Title: BT_0173 (GGGtGRT protein), Bacteroides thetaiotaomicron

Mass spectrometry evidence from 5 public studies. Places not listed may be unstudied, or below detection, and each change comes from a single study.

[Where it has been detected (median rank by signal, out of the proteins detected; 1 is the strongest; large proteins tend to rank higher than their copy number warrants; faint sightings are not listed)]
* cultured cells (Bacteroides thetaiotaomicron with Agathobacter rectalis) | #28 of 2000 (1 study)
* cultured cells | #29 of 1900 (4 studies, 19 to 52)

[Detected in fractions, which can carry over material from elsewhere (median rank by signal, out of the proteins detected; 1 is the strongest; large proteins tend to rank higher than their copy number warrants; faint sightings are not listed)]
* cultured cells, membranes | #220 of 3200 (1 study)

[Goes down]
* rokA (glucokinase) deletion vs wild type — whole cells of Bacteroides thetaiotaomicron VPI-5482 — 1.6x (n=5)